**SPSB1 (SPRY domain-containing SOCS box protein 1), Homo sapiens**

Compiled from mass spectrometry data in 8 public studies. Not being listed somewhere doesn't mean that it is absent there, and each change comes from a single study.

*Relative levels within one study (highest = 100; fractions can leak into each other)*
HCC1187 cells 100, SK-BR-3 cells 87, MCF7 cells 64, BT-549 cells 63, down to LCC2 cells 44

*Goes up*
8 uM Bortezomib (4 h) vs untreated, senescent cells — human IMR90 lung fibroblasts — quantified only in Senescent + Bortezomib (n=4)
TGFb vs serum-free medium alone — human LX2 hepatic stellate cells — 6.1× (n=3)

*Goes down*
25% cell-free amniotic fluid vs none, both with TGFb — human LX2 hepatic stellate cells — 2.5× (n=3)
hypospermatogenesis vs obstructive azoospermia with normal spermatogenesis — formalin-fixed paraffin-embedded testis biopsies from men with azoospermia — 1.7× (n=9)
Sertoli cell only syndrome vs obstructive azoospermia with normal spermatogenesis — formalin-fixed paraffin-embedded testis biopsies from men with azoospermia — 4× (n=9)

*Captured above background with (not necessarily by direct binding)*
FLAG-SPSB1 pull-down vs empty vector pull-down — anti-FLAG pull-downs from human 293FT cells — quantified only in SPSB1 bait (n=4)
anti-PD-L1 proximity biotinylation pull-down vs IgG1 isotype control — streptavidin pull-downs of surface proximity-biotinylated proteins from human BLM melanoma cells — 3.8× (n=3)
3xFLAG-AMBRA1 pull-down vs 3xFLAG alone, both with pevonedistat — anti-FLAG pull-downs from human BT-12 atypical teratoid rhabdoid tumor cells — quantified only in BT12 AMBRA1 inhibitor (n=5)
3xFLAG-AMBRA1 pull-down vs 3xFLAG alone, both with pevonedistat — anti-FLAG pull-downs from human BT-16 atypical teratoid rhabdoid tumor cells — quantified only in BT16 AMBRA1 inhibitor (n=5)
3xFLAG-AMBRA1 pull-down vs 3xFLAG alone, both with pevonedistat — anti-FLAG pull-downs from human CHLA-06 atypical teratoid rhabdoid tumor cells — quantified only in CHLA06 AMBRA1 inhibitor (n=5)
3xFLAG-AMBRA1 pull-down vs 3xFLAG alone, both with pevonedistat — anti-FLAG pull-downs from human CHLA-266 atypical teratoid rhabdoid tumor cells — quantified only in CHLA266 AMBRA1 inhibitor (n=5)

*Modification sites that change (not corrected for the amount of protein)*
Y19 phosphorylation (Q96BD6): SCF (30 min) vs untreated — human skin-derived mast cells cultured from skin — 1.7× lower (n=3)
Y19 phosphorylation (Q96BD6): SCF (30 min) vs untreated — human skin-derived mast cells cultured from foreskin tissue — 1.7× lower (n=3)